Arabidopsis thaliana ALY3, THO complex subunit 4C

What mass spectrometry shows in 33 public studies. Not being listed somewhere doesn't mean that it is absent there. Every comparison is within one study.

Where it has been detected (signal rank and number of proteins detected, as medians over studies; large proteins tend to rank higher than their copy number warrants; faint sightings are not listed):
• mature pollen: rank 700 of 3700 (1 study)
• root: rank 2000 of 6600 (5 studies, 2000 to 4600)
• cell suspension culture: rank 2100 of 4800 (1 study)
• cultured cells: rank 2000 of 3500 (1 study)
• seedling: rank 2500 of 5400 (9 studies, middle half 1900 to 2800)
• shoot: rank 2400 of 4400 (3 studies, 1100 to 2800)
• whole plant: rank 2600 of 4600 (5 studies, 1900 to 2900)
• leaf: rank 2800 of 4300 (1 study)
• rosette: rank 3000 of 4600 (2 studies, 2500 to 3500)
• seed: rank 4300 of 7800 (1 study)

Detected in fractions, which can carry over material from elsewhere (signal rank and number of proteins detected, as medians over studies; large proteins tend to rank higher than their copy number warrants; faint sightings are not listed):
• leaf, cell wall: rank 150 of 2300 (1 study)
• root, plasma membrane: rank 580 of 4800 (1 study)

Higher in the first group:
• Arabidopsis thaliana suspension cell cultures; phosphate vs phosphate-starved: 2.7× (n=4)
• Arabidopsis thaliana suspension cell cultures; phosphite vs phosphate-starved: 1.5× (n=4)
• Arabidopsis thaliana suspension cell cultures; phosphate vs phosphite: 1.7× (n=4)
• rosette leaves of 7-week-old Arabidopsis thaliana Col-0 plants grown in short days; gnat7 knockout vs wild type: 1.6× (n=4)
• whole Arabidopsis thaliana plants; var1-1 mutant vs wild type, at 22 °C: 1.7× (n=3)
• shoots of Arabidopsis thaliana seedlings; 48 h phosphate resupply vs continued phosphate starvation: 4.3× (n=4)

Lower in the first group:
• Arabidopsis thaliana plants; carbon starvation vs control with carbon, in atg8 nine-gene mutant: 2× (n=4)

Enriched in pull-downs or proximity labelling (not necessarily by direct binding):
• oligo(dT) RNA interactome capture pull-downs from leaves of mature Arabidopsis thaliana Col-0 plants; UV crosslinked vs non-crosslinked oligo(dT) capture: 7.2× (n=4)
• streptavidin pull-downs from 10-day-old Arabidopsis thaliana seedlings; ACINUS-TurboID vs TurboID-YFP control: 6.5× (n=3)
• streptavidin pull-downs from 10-day-old Arabidopsis thaliana seedlings; PININ-TurboID vs TurboID-YFP control: 12× (n=3)
• streptavidin pull-downs from 10-day-old Arabidopsis thaliana seedlings; SR45-TurboID vs TurboID-YFP control: 6.5× (n=3)
• streptavidin pull-downs from biotin-treated Arabidopsis thaliana seedlings expressing TurboID fusions; ACINUS ΔRSB-TurboID pull-down vs YFP-TurboID control: 2.2× (n=3)
• streptavidin pull-downs from biotin-treated Arabidopsis thaliana seedlings expressing TurboID fusions; RSB-TurboID pull-down vs YFP-TurboID control: 10× (n=3)

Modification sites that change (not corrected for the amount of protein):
• K14 ubiquitination (K-ε-GG) (Q94EH8): 10-day-old Arabidopsis thaliana seedlings; dexamethasone (10 µM, 6 h, VND7 induction) vs mock, in VND7-VP16-GR line: quantified only in VND7 DEX (n=4)